**GRF3 (14-3-3-like protein GF14 psi), Arabidopsis thaliana**

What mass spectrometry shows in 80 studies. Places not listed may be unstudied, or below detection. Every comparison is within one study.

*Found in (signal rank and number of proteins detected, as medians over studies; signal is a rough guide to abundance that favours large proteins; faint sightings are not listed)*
  cell suspension culture: rank 79 of 4800 (1 study)
  cultured cells: rank 71 of 3500 (3 studies, 46 to 130)
  seedling (Arabidopsis thaliana with Actinacidiphila bryophytorum): rank 100 of 2400 (1 study)
  seedling (Arabidopsis thaliana with Actinacidiphila cocklensis): rank 110 of 2400 (1 study)
  root: rank 180 of 4800 (7 studies, 68 to 1600)
  seedling: rank 300 of 3800 (20 studies, middle half 110 to 550)
  shoot: rank 360 of 4400 (5 studies, 320 to 1900)
  whole plant: rank 370 of 4600 (5 studies, 230 to 480)
  rosette: rank 330 of 2500 (5 studies, 250 to 1200)
  leaf: rank 360 of 2100 (17 studies, middle half 250 to 410)
  embryo: rank 370 of 1900 (1 study)
  dry seed: rank 530 of 2800 (1 study)
  seed: rank 440 of 1400 (3 studies, 160 to 480)
  mature pollen: rank 710 of 3700 (1 study)
  leaf epidermis (Arabidopsis thaliana with Fusarium graminearum): rank 1000 of 3600 (1 study)
  leaf epidermis: rank 1200 of 3700 (1 study)

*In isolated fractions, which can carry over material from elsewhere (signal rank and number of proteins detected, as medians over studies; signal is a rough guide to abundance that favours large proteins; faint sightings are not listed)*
  cell suspension culture, soluble fraction: rank 36 of 6000 (1 study)
  hypocotyl, cytosol: rank 68 of 2900 (1 study)
  root, plasma membrane: rank 150 of 4800 (1 study)
  hypocotyl, membranes: rank 69 of 910 (1 study)
  leaf, ammonium sulfate fraction: rank 180 of 1300 (1 study)
  chloroplasts: rank 410 of 3700 (1 study)
  cotyledon, soluble fraction: rank 310 of 1800 (1 study)
  leaf, Golgi apparatus: rank 220 of 730 (1 study)
  leaf, apoplastic fluid: rank 300 of 1300 (1 study)
  cultured cells, clathrin-coated vesicles: rank 490 of 3400 (1 study)
  leaf, membranes: rank 410 of 2000 (2 studies, 390 to 430)
  seed, polysomes: rank 670 of 5300 (1 study)
  leaf, cell wall: rank 460 of 2300 (1 study)
  seed, monosomes: rank 780 of 6300 (1 study)
  inflorescence, nuclei-enriched extract: rank 720 of 3200 (1 study)

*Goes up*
  cold acclimation vs non-acclimated, in apoplastic cell wall-associated proteins extracted with CaCl2 from rosettes of Arabidopsis thaliana accession Col-0: 1.6× (n=4)
  48 h vs 26 h after imbibition, in seeds of Arabidopsis thaliana Col-0: 1.5× (n=3)

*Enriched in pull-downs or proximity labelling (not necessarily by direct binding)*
  SAG101-YFP pull-down vs YFP alone, in GFP-trap pull-downs from rosette leaves of Arabidopsis thaliana 6 h after Pf0-1 avrRps4 infiltration: 2.2× (n=4)
  GFP-FREE1 pull-down vs GFP alone, in anti-GFP pull-downs from Arabidopsis thaliana seedlings: quantified only in GFP-FREE1 (n=3)
  3HA-mCherry-FD pull-down vs control pull-down, in anti-HA pull-downs of nuclear extracts from Arabidopsis thaliana seedlings: 14× (n=3)